Danio rerio hbae3, Hemoglobin alpha embryonic-3

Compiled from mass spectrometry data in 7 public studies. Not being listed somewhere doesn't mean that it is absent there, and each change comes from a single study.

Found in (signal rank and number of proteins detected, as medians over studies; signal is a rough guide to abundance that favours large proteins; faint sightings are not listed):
- larval trunk  rank 130 of 5700 (1 study)
- embryo  rank 190 of 1000 (2 studies, 65 to 310)
- larva  rank 380 of 3700 (2 studies, 310 to 450)
- endothelial cells  rank 360 of 2000 (1 study)
- heart atrium  rank 450 of 830 (1 study)